Title: PC 18:1_20:4;O

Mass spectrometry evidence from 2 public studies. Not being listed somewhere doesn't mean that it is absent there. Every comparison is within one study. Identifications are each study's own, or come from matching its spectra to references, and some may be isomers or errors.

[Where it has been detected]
• MDA-MB-231 cells (Homo sapiens)  1 study

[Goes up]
• 1 µM RSL3 vs DMSO, 4 h — human MDA-MB-231 breast cancer cells — 2.3-fold (n=3)
• 10 µM RSL3 vs DMSO, 4 h — human MDA-MB-231 breast cancer cells — 2.4-fold (n=3)
• 10 µM RSL3 vs DMSO, 6 h — human MDA-MB-231 breast cancer cells — 1.9-fold (n=3)
• 1 µM RSL3 (2 h) vs DMSO — human MDA-MB-231 breast cancer cells — 1.7-fold (n=6)
• 10 µM RSL3 (2 h) vs DMSO — human MDA-MB-231 breast cancer cells — 1.6-fold (n=3)
• 1 µM compound 1 (2 h) vs DMSO — human MDA-MB-231 breast cancer cells — 3.2-fold (n=3)
• 3 µM compound 1 (2 h) vs DMSO — human MDA-MB-231 breast cancer cells — 3.2-fold (n=3); this study has 5 more such comparisons

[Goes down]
• Zeb1 knockdown vs control shRNA, DMSO, 2 h — human MDA-MB-231 breast cancer cells — 3.4-fold (n=3)
• Zeb1 knockdown vs control shRNA, 1 µM RSL3, 2 h — human MDA-MB-231 breast cancer cells — 4.7-fold (n=3)
• RSL3 plus ferrostatin-1 vs RSL3 alone, 1 µM RSL3 for 2 h — human MDA-MB-231 breast cancer cells — 2.2-fold (n=3)